== Mus musculus Ephx3, Epoxide hydrolase 3 ==

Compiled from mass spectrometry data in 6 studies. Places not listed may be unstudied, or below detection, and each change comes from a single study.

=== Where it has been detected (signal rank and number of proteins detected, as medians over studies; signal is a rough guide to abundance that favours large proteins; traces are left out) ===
saliva: rank 1300 of 2700 (1 study)
stomach: rank 3700 of 7100 (1 study)
paw skin: rank 4400 of 6900 (2 studies, 4300 to 4600)
kidney glomerulus: rank 5200 of 8800 (1 study)

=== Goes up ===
back skin of adult mice; imiquimod with vehicle gel vs vehicle gel only: 1.6-fold (n=6)